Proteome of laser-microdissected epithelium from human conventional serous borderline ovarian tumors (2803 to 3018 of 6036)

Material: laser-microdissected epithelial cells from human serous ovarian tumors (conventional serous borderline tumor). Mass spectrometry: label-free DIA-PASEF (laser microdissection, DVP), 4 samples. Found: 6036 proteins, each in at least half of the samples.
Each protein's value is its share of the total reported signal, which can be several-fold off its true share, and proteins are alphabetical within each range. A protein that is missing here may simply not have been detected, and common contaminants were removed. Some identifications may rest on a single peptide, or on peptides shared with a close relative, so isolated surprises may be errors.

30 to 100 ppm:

| gene | description |
| --- | --- |
| AARSD1 | Alanyl-tRNA editing protein Aarsd1 |
| ABCC1 | Multidrug resistance-associated protein 1 |
| ABI1 | Abl interactor 1 |
| ACOX1 | Peroxisomal acyl-coenzyme A oxidase 1 |
| ACSS1 | Acetyl-coenzyme A synthetase 2-like, mitochondrial |
| AHCTF1 | Protein ELYS |
| ANKRD65 | Ankyrin repeat domain-containing protein 65 |
| APCS | Serum amyloid P-component |
| ARHGEF7 | Rho guanine nucleotide exchange factor 7 |
| ASCC2 | Activating signal cointegrator 1 complex subunit 2 |
| ATG7 | Ubiquitin-like modifier-activating enzyme ATG7 |
| ATP5MK | ATP synthase F(0) complex subunit k, mitochondrial |
| ATP6V0A1 | V-type proton ATPase 116 kDa subunit a 1 |
| ATP6V1B1 | V-type proton ATPase subunit B, kidney isoform |
| AVL9 | Late secretory pathway protein AVL9 homolog |
| AZGP1 | Zinc-alpha-2-glycoprotein |
| B9D1 | B9 domain-containing protein 1 |
| BAG3 | BAG family molecular chaperone regulator 3 |
| BBS2 | BBSome complex member BBS2 |
| BPNT2 | Golgi-resident adenosine 3',5'-bisphosphate 3'-phosphatase |
| BUD23 | 18S rRNA (guanine-N(7))-methyltransferase |
| CCDC22 | Coiled-coil domain-containing protein 22 |
| CD59 | CD59 glycoprotein |
| CD63 | CD63 antigen |
| CDK1 | Cyclin-dependent kinase 1 |
| CDKN2AIP | CDKN2A-interacting protein |
| CEBPZ | CCAAT/enhancer-binding protein zeta |
| CELSR2 | Cadherin EGF LAG seven-pass G-type receptor 2 |
| CEP135 | Centrosomal protein of 135 kDa |
| CERT1 | Ceramide transfer protein |
| CISD1 | CDGSH iron-sulfur domain-containing protein 1 |
| CLIP1 | CAP-Gly domain-containing linker protein 1 |
| CMPK2 | UMP-CMP kinase 2, mitochondrial |
| CMTM4 | CKLF-like MARVEL transmembrane domain-containing protein 4 |
| CMTM6 | CKLF-like MARVEL transmembrane domain-containing protein 6 |
| COQ9 | Ubiquinone biosynthesis protein COQ9, mitochondrial |
| CPQ | Carboxypeptidase Q |
| CSNK1D | Casein kinase I isoform delta |
| CSNK1E | Casein kinase I isoform epsilon |
| CSNK2A2 | Casein kinase II subunit alpha' |
| CTDP1 | RNA polymerase II subunit A C-terminal domain phosphatase |
| CWC15 | Spliceosome-associated protein CWC15 homolog |
| DAP3 | Small ribosomal subunit protein mS29 |
| DGUOK | Deoxyguanosine kinase, mitochondrial |
| DMAP1 | DNA methyltransferase 1-associated protein 1 |
| DNAJC19 | Mitochondrial import inner membrane translocase subunit TIM14 |
| DNAJC5 | DnaJ homolog subfamily C member 5 |
| DNAJC9 | DnaJ homolog subfamily C member 9 |
| DNTTIP2 | Deoxynucleotidyltransferase terminal-interacting protein 2 |
| DOCK7 | Dedicator of cytokinesis protein 7 |
| DOCK9 | Dedicator of cytokinesis protein 9 |
| DRAP1 | Dr1-associated corepressor |
| DST | Dystonin |
| DUT | Deoxyuridine 5'-triphosphate nucleotidohydrolase, mitochondrial |
| EFCAB5 | EF-hand calcium-binding domain-containing protein 5 |
| ELP1 | Elongator complex protein 1 |
| ERGIC3 | Endoplasmic reticulum-Golgi intermediate compartment protein 3 |
| ETV6 | Transcription factor ETV6 |
| EXOC2 | Exocyst complex component 2 |
| EXOC8 | Exocyst complex component 8 |
| EXOSC5 | Exosome complex component RRP46 |
| FAM227A | Protein FAM227A |
| FAM91A1 | Protein FAM91A1 |
| GAK | Cyclin-G-associated kinase |
| GATAD2A | Transcriptional repressor p66-alpha |
| GBF1 | Golgi-specific brefeldin A-resistance guanine nucleotide exchange factor 1 |
| GBP1 | Guanylate-binding protein 1 |
| GCLM | Glutamate--cysteine ligase regulatory subunit |
| GGCX | Vitamin K-dependent gamma-carboxylase |
| GIGYF2 | GRB10-interacting GYF protein 2 |
| GNL1 | Guanine nucleotide-binding protein-like 1 |
| GNPDA1 | Glucosamine-6-phosphate deaminase 1 |
| GOLPH3L | Golgi phosphoprotein 3-like |
| GRIPAP1 | GRIP1-associated protein 1 |
| GRK2 | Beta-adrenergic receptor kinase 1 |
| GRSF1 | G-rich sequence factor 1 |
| GSDME | Gasdermin-E |
| GTF3C4 | General transcription factor 3C polypeptide 4 |
| HEBP2 | Heme-binding protein 2 |
| HLA-DPB1 | HLA class II histocompatibility antigen, DP beta 1 chain |
| HRG | Histidine-rich glycoprotein |
| IFT46 | Intraflagellar transport protein 46 homolog |
| IFT56 | Intraflagellar transport protein 56 |
| IFT70B | Intraflagellar transport protein 70B |
| IFT81 | Intraflagellar transport protein 81 homolog |
| INTS13 | Integrator complex subunit 13 |
| KDM3B | Lysine-specific demethylase 3B |
| KDM8 | Bifunctional peptidase and arginyl-hydroxylase JMJD5 |
| KLC2 | Kinesin light chain 2 |
| KRR1 | KRR1 small subunit processome component homolog |
| LARS2 | Leucine--tRNA ligase, mitochondrial |
| LNPK | Endoplasmic reticulum junction formation protein lunapark |
| LRRFIP2 | Leucine-rich repeat flightless-interacting protein 2 |
| LSM14A | Protein LSM14 homolog A |
| MAGED2 | Melanoma-associated antigen D2 |
| MAN2C1 | Alpha-mannosidase 2C1 |
| MAP2K1 | Dual specificity mitogen-activated protein kinase kinase 1 |
| MAP7 | Ensconsin |
| MED23 | Mediator of RNA polymerase II transcription subunit 23 |
| METTL16 | RNA N(6)-adenosine-methyltransferase METTL16 |
| MFF | Mitochondrial fission factor |
| MFN2 | Mitofusin-2 |
| MIOS | GATOR2 complex protein MIOS |
| MORF4L2 | Mortality factor 4-like protein 2 |
| MPV17 | Mitochondrial inner membrane protein Mpv17 |
| MRPL14 | Large ribosomal subunit protein uL14m |
| MRPL22 | Large ribosomal subunit protein uL22m |
| MRPL39 | Large ribosomal subunit protein mL39 |
| MRPS12 | Small ribosomal subunit protein uS12m |
| MRPS24 | Small ribosomal subunit protein uS3m |
| MRPS7 | Small ribosomal subunit protein uS7m |
| MT-CO3 | Cytochrome c oxidase subunit 3 |
| MT-CYB | Cytochrome b |
| NAA50 | N-alpha-acetyltransferase 50 |
| NAXD | ATP-dependent (S)-NAD(P)H-hydrate dehydratase |
| NDUFA4L2 | NADH dehydrogenase [ubiquinone] 1 alpha subcomplex subunit 4-like 2 |
| NDUFB1 | NADH dehydrogenase [ubiquinone] 1 beta subcomplex subunit 1 |
| NEMF | Ribosome quality control complex subunit NEMF |
| NHERF2 | Na(+)/H(+) exchange regulatory cofactor NHE-RF2 |
| NIPBL | Nipped-B-like protein |
| NOL7 | U3 small nucleolar RNA-associated protein NOL7 |
| NOSIP | Nitric oxide synthase-interacting protein |
| NR2F6 | Nuclear receptor subfamily 2 group F member 6 |
| NT5DC1 | 5'-nucleotidase domain-containing protein 1 |
| NUBP1 | Cytosolic Fe-S cluster assembly factor NUBP1 |
| NUCB2 | Nucleobindin-2 |
| NUP35 | Nucleoporin NUP35 |
| NUP37 | Nucleoporin Nup37 |
| P4HA2 | Prolyl 4-hydroxylase subunit alpha-2 |
| PAWR | PRKC apoptosis WT1 regulator protein |
| PDPR | Pyruvate dehydrogenase phosphatase regulatory subunit, mitochondrial |
| PDS5B | Sister chromatid cohesion protein PDS5 homolog B |
| PGGT1B | Geranylgeranyl transferase type-1 subunit beta |
| PIBF1 | Progesterone-induced-blocking factor 1 |
| PIGS | GPI-anchor transamidase component PIGS |
| PLSCR3 | Phospholipid scramblase 3 |
| PPM1A | Protein phosphatase 1A |
| PPP1R9B | Neurabin-2 |
| PRKAB1 | 5'-AMP-activated protein kinase subunit beta-1 |
| PRPF38A | Pre-mRNA-splicing factor 38A |
| PRPF4 | U4/U6 small nuclear ribonucleoprotein Prp4 |
| PRRC2C | Protein PRRC2C |
| PSMG1 | Proteasome assembly chaperone 1 |
| PTPN3 | Tyrosine-protein phosphatase non-receptor type 3 |
| PUS7 | Pseudouridylate synthase 7 homolog |
| PYCR3 | Pyrroline-5-carboxylate reductase 3 |
| RAB23 | Ras-related protein Rab-23 |
| RAB27A | Ras-related protein Rab-27A |
| RAB3GAP2 | Rab3 GTPase-activating protein non-catalytic subunit |
| RAB4A | Ras-related protein Rab-4A |
| RABGAP1 | Rab GTPase-activating protein 1 |
| RAE1 | mRNA export factor RAE1 |
| RALGAPA2 | Ral GTPase-activating protein subunit alpha-2 |
| RBBP7 | Histone-binding protein RBBP7 |
| RBM27 | RNA-binding protein 27 |
| RCOR3 | REST corepressor 3 |
| RFX1 | MHC class II regulatory factor RFX1 |
| RFX2 | DNA-binding protein RFX2 |
| RIDA | 2-iminobutanoate/2-iminopropanoate deaminase |
| S100A8 | Protein S100-A8 |
| SARAF | Isoform of Q96BY9, Store-operated calcium entry-associated regulatory factor |
| SCAF4 | SR-related and CTD-associated factor 4 |
| SCO2 | Protein SCO2 homolog, mitochondrial |
| SEC63 | Translocation protein SEC63 homolog |
| SH2D4A | SH2 domain-containing protein 4A |
| SLC12A2 | Solute carrier family 12 member 2 |
| SLC35F6 | Solute carrier family 35 member F6 |
| SLC3A2 | Amino acid transporter heavy chain SLC3A2 |
| SMAP | Small acidic protein |
| SNAP23 | Synaptosomal-associated protein 23 |
| SNX5 | Sorting nexin-5 |
| SNX9 | Sorting nexin-9 |
| SPA17 | Sperm surface protein Sp17 |
| SPICE1 | Spindle and centriole-associated protein 1 |
| SQSTM1 | Sequestosome-1 |
| SRC | Proto-oncogene tyrosine-protein kinase Src |
| SREK1 | Splicing regulatory glutamine/lysine-rich protein 1 |
| STAT6 | Signal transducer and activator of transcription 6 |
| STXBP1 | Syntaxin-binding protein 1 |
| STXBP3 | Syntaxin-binding protein 3 |
| SYNJ2BP | Synaptojanin-2-binding protein |
| TAP1 | Antigen peptide transporter 1 |
| TBC1D24 | TBC1 domain family member 24 |
| TBCD | Tubulin-specific chaperone D |
| TBL2 | Transducin beta-like protein 2 |
| TERF2IP | Telomeric repeat-binding factor 2-interacting protein 1 |
| TFIP11 | Tuftelin-interacting protein 11 |
| THNSL1 | Threonine synthase-like 1 |
| TIMM50 | Mitochondrial import inner membrane translocase subunit TIM50 |
| TLE1 | Transducin-like enhancer protein 1 |
| TLK2 | Serine/threonine-protein kinase tousled-like 2 |
| TM9SF3 | Transmembrane 9 superfamily member 3 |
| TMC4 | Voltage-gated chloride channel TMC4 |
| TMEM115 | Transmembrane protein 115 |
| TMEM209 | Transmembrane protein 209 |
| TMEM68 | DGAT1/2-independent enzyme synthesizing storage lipids |
| TNPO3 | Transportin-3 |
| TOM1L2 | TOM1-like protein 2 |
| TRIP10 | Cdc42-interacting protein 4 |
| TRUB1 | Pseudouridylate synthase TRUB1 |
| TSFM | Elongation factor Ts, mitochondrial |
| TUBGCP2 | Gamma-tubulin complex component 2 |
| UMPS | Uridine 5'-monophosphate synthase |
| UNC93B1 | Protein unc-93 homolog B1 |
| USP11 | Ubiquitin carboxyl-terminal hydrolase 11 |
| UTP20 | Small subunit processome component 20 homolog |
| VCAN | Versican core protein |
| VPS11 | Vacuolar protein sorting-associated protein 11 homolog |
| VPS16 | Vacuolar protein sorting-associated protein 16 homolog |
| VPS52 | Vacuolar protein sorting-associated protein 52 homolog |
| VTN | Vitronectin |
| WASHC4 | WASH complex subunit 4 |
| WDR13 | WD repeat-containing protein 13 |
| WDR55 | WD repeat-containing protein 55 |
| WIPF2 | WAS/WASL-interacting protein family member 2 |
| ZSCAN18 | Zinc finger and SCAN domain-containing protein 18 |